**SPB 20:0;O2**

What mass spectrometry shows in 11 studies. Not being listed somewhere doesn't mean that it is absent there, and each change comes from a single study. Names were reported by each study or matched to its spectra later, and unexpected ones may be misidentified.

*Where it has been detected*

* head (Drosophila melanogaster) [1 study]
* cultured cells (Eggerthella lenta) [1 study]
* cultured cells (Fusobacterium nucleatum) [1 study]
* feces (Homo sapiens) [1 study]
* intestinal lumen (Homo sapiens) [1 study]
* stool (Homo sapiens) [1 study]
* blood plasma (Homo sapiens) [1 study]
* blood (Homo sapiens) [1 study]
* white adipose tissue (Homo sapiens) [1 study]
* CD8+ T cells (Mus musculus) [1 study]
* mPDAC1 cells (Mus musculus) [1 study]
* pancreatic cancer cells (Mus musculus) [1 study]
* cerebral cortex (Mus musculus) [1 study]
* CD4+ T cells (Mus musculus) [1 study]
* feces (microbial community with Homo sapiens) [1 study]

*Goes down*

* feces of infants and young children; age 2 months vs birth: 2.8x (n=40)